Title: Guanine nucleotide-binding protein-like 3 (Gnl3), Mus musculus (entries 1 to 151 of 302)

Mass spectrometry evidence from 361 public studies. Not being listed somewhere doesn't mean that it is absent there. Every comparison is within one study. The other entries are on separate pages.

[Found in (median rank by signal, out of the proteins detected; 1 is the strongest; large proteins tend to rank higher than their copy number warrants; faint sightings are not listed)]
- E0771 cells	no. 240 of 6000 (1 study)
- N9 microglia	no. 260 of 6300 (1 study)
- MH22a cells	no. 320 of 6300 (1 study)
- cortical GFP-negative cells	no. 290 of 4700 (1 study)
- NSC-34 cells	no. 450 of 6300 (1 study)
- pluripotent stem cells	no. 540 of 7000 (1 study)
- gastruloids	no. 460 of 5000 (1 study)
- ML-1 cells	no. 550 of 7000 (1 study)
- B16-F10 cells	no. 570 of 7400 (1 study)
- LLC cells	no. 570 of 5500 (1 study)
- LM3 cells	no. 620 of 5800 (1 study)
- lymph node T cells	no. 700 of 7000 (1 study)
- hepatoma cells	no. 790 of 8600 (1 study)
- embryonic stem cells	no. 610 of 4900 (26 studies, middle half 520 to 780)
- kidney medullary cells	no. 570 of 4200 (1 study)
- embryo	no. 680 of 5700 (1 study)
- blood progenitor cells	no. 840 of 8300 (1 study)
- Th2 cells	no. 800 of 7200 (2 studies, 420 to 1200)
- preCFU-E bone marrow progenitors	no. 640 of 4400 (1 study)
- pre-B cells	no. 560 of 3100 (1 study)
- muscle satellite cells	no. 530 of 2700 (1 study)
- B cells	no. 800 of 6000 (3 studies, 700 to 1900)
- head	no. 820 of 5800 (1 study)
- embryo head	no. 940 of 7400 (1 study)
- IMG microglial cells	no. 970 of 7700 (2 studies, 890 to 1100)
- retinal progenitor cells	no. 780 of 4700 (1 study)
- hepatocytes	no. 940 of 6600 (3 studies, 690 to 3200)
- RAW264.7 cells (Mus musculus with Streptococcus suis)	no. 620 of 2800 (1 study)
- somites	no. 1000 of 7500 (1 study)
- anterior presomitic mesoderm	no. 1100 of 7500 (1 study)
- neocortex	no. 880 of 5100 (1 study)
- T-cell blasts	no. 800 of 4100 (1 study)
- colon epithelium (Mus musculus with Citrobacter rodentium)	no. 1000 of 6300 (1 study)
- RAW264.7 cells	no. 890 of 4900 (5 studies, 540 to 1900)
- CD8+ T cells	no. 1000 of 6500 (15 studies, middle half 870 to 1300)
- fetal liver HSPCs	no. 790 of 3800 (1 study)
- B16 cells	no. 980 of 5600 (1 study)
- BV-2 cells	no. 1000 of 6000 (5 studies, 860 to 1500)
- Ba/F3 cells	no. 940 of 4900 (3 studies, 720 to 1300)
- posterior presomitic mesoderm	no. 1200 of 7400 (1 study)
- immortalized macrophages	no. 960 of 4900 (1 study)
- Neuro-2a cells	no. 1100 of 6900 (3 studies, 660 to 1400)
- Th17 cells	no. 930 of 4600 (2 studies, 620 to 1200)
- preMegE bone marrow progenitors	no. 900 of 4200 (1 study)
- spermatogonia	no. 1100 of 5900 (2 studies, 770 to 1400)
- activated B cells	no. 1200 of 7800 (2 studies, 600 to 1900)
- KP-1 cells	no. 840 of 3600 (1 study)
- CGR8 cells	no. 1100 of 6000 (1 study)
- CT26 cells	no. 650 of 2100 (1 study)
- Y1 cells	no. 830 of 3400 (1 study)
- BMA3.1A7 cells	no. 1100 of 5500 (1 study)
- cytotoxic T cells	no. 1200 of 6600 (5 studies, 810 to 1300)
- naive CD8+ T cells	no. 1000 of 4700 (2 studies, 990 to 1100)
- iKras PDAC cells	no. 1100 of 5100 (1 study)
- fibroblasts	no. 1200 of 6400 (2 studies, 1200 to 1300)
- pancreatic cancer organoids	no. 1100 of 5100 (1 study)
- CLU177 cells	no. 1000 of 4100 (1 study)
- KPK cells	no. 1000 of 3700 (1 study)
- oocytes	no. 1000 of 3800 (2 studies, 730 to 1300)
- MutuDC cells	no. 1400 of 6400 (1 study)
- activated splenocytes	no. 1200 of 5000 (1 study)
- hematopoietic progenitor cells	no. 1500 of 6600 (1 study)
- T cells	no. 1400 of 6100 (3 studies, 820 to 2100)
- neuroblastoma tumor	no. 1700 of 8200 (2 studies, 1400 to 1900)
- MEF cells	no. 1300 of 5100 (1 study)
- Hoxb8 progenitor cells	no. 1300 of 4800 (1 study)
- NIH-3T3 cells	no. 1400 of 5300 (6 studies, 840 to 1900)
- γδT17 cells	no. 1500 of 6100 (1 study)
- immortalized bone marrow-derived macrophages	no. 1300 of 4400 (5 studies, 720 to 1600)
- mammary tumor cells	no. 1000 of 2700 (1 study)
- skin fibroblasts	no. 1400 of 5400 (1 study)
- mIMCD-3 cells	no. 1400 of 5100 (2 studies, 1400 to 1500)
- Hoxb8-FL cells	no. 1000 of 2600 (1 study)
- primary myoblasts	no. 1400 of 5000 (2 studies, 650 to 2200)
- blastocyst	no. 1300 of 4300 (4 studies, 1100 to 2700)
- J774A.1 cells	no. 1600 of 5900 (1 study)
- lung adenocarcinoma cells	no. 1500 of 5500 (1 study)
- colon epithelial cells	no. 1700 of 6800 (3 studies, 1000 to 2500)
- spermatocytes	no. 1700 of 7000 (1 study)
- spleen B cells	no. 1600 of 5900 (2 studies)
- CD4+ T cells	no. 1700 of 6600 (8 studies, middle half 1300 to 2000)
- cancer-associated fibroblasts	no. 1600 of 5500 (1 study)
- small cell lung cancer cells	no. 1600 of 5700 (1 study)
- embryonic fibroblasts	no. 1500 of 5000 (25 studies, middle half 1200 to 1900)
- cortical astrocytes	no. 1700 of 6500 (1 study)
- LSK hematopoietic stem and progenitor cells	no. 840 of 1500 (1 study)
- lung fibroblasts	no. 1800 of 7100 (1 study)
- neural stem cells	no. 1400 of 4000 (3 studies, 540 to 2000)
- bEnd.3 cells	no. 1700 of 5600 (1 study)
- spinal cord neural stem cells	no. 1700 of 5400 (1 study)
- lung tumor-derived cells	no. 980 of 1800 (1 study)
- bone marrow-derived macrophages	no. 1800 of 6200 (8 studies, middle half 1000 to 2600)
- Pfa1 cells	no. 1500 of 4100 (1 study)
- spinal cord stem cell cultures	no. 1600 of 4900 (1 study)
- lineage-negative bone marrow cells	no. 1500 of 4000 (1 study)
- activated CD4+ T cells	no. 1600 of 4600 (2 studies, 1300 to 1900)
- morula	no. 1400 of 3500 (2 studies, 1100 to 1800)
- AML cells	no. 1800 of 5600 (1 study)
- marginal zone B cells	no. 1700 of 4900 (1 study)
- bone marrow inflammatory monocytes	no. 2000 of 6700 (1 study)
- splenic marginal zone B cells	no. 1700 of 4900 (1 study)
- GT1-7 cells	no. 1600 of 4200 (1 study)
- tenocytes	no. 2000 of 6200 (1 study)
- cortical neurons (Mus musculus with West Nile virus)	no. 1800 of 4800 (1 study)
- bone marrow pro/pre-B cells	no. 1700 of 4200 (1 study)
- spleen	no. 2300 of 7500 (9 studies, middle half 2000 to 2900)
- intestinal organoids	no. 1800 of 4600 (3 studies, 1200 to 2000)
- small intestine	no. 2000 of 5200 (1 study)
- mast cells	no. 2300 of 6600 (1 study)
- mini-oocytes	no. 2200 of 6000 (1 study)
- Pfa1 embryonic fibroblasts	no. 1200 of 1900 (1 study)
- cardiac endothelial cells	no. 1300 of 2100 (1 study)
- bone marrow	no. 2500 of 7600 (2 studies)
- macrophages	no. 2200 of 5500 (2 studies)
- 8-cell embryo	no. 1900 of 3900 (2 studies, 1500 to 2200)
- peritoneal mast cells	no. 2100 of 4700 (1 study)
- natural killer cells	no. 2100 of 4600 (2 studies, 1900 to 2300)
- NCU10K cells	no. 1900 of 3600 (1 study)
- C2C12 cells	no. 2400 of 6100 (2 studies, 1900 to 2900)
- naive CD4+ T cells	no. 1900 of 3800 (3 studies, 1400 to 2200)
- ovary	no. 2600 of 6900 (2 studies, 2200 to 3000)
- microglia	no. 2600 of 7000 (5 studies, 750 to 5700)
- muscle stem cells	no. 2400 of 5900 (2 studies, 2400 to 2500)
- colon	no. 2900 of 8200 (4 studies, 2300 to 3000)
- peritoneal exudate cells	no. 2200 of 4700 (1 study)
- Hepa 1-6 cells	no. 2500 of 6100 (2 studies, 1900 to 3200)
- spleen T cells	no. 1900 of 3300 (1 study)
- 3T3-L1 adipocytes	no. 1800 of 3000 (1 study)
- activated T cells	no. 1600 of 2300 (1 study)
- osteoclasts	no. 2000 of 3400 (1 study)
- bone marrow monocytes	no. 2200 of 4200 (1 study)
- peritoneal macrophages	no. 2800 of 6800 (1 study)
- thymus	no. 3000 of 7900 (2 studies, 2600 to 3400)
- paw skin	no. 2800 of 6900 (2 studies, 2100 to 3600)
- intestinal epithelial cells	no. 2900 of 7300 (1 study)
- AML12 cells	no. 2200 of 4100 (3 studies, 1600 to 2400)
- pancreas	no. 2500 of 5300 (2 studies, 1800 to 3300)
- cortical neurons	no. 2700 of 5800 (4 studies, 2100 to 3800)
- diaphragm	no. 2800 of 6100 (1 study)
- skeletal muscle	no. 2800 of 6100 (2 studies, 2100 to 3600)
- liver sinusoidal endothelial cells	no. 3000 of 6500 (1 study)
- blood myeloid cells	no. 2900 of 6000 (1 study)
- gonadal white adipocytes	no. 3300 of 7600 (1 study)
- jejunum	no. 3100 of 6700 (2 studies, 1800 to 4400)
- testis	no. 3600 of 8900 (2 studies, 3100 to 4100)
- nucleus pulposus	no. 2500 of 4300 (1 study)
- spinal cord macrophages	no. 3500 of 8400 (1 study)
- round spermatids	no. 3300 of 7000 (1 study)
- pancreatic islets	no. 3600 of 8400 (3 studies, 3400 to 5900)
- glomerular endothelial cells	no. 2500 of 4000 (1 study)
- Paneth cells	no. 2700 of 4600 (1 study)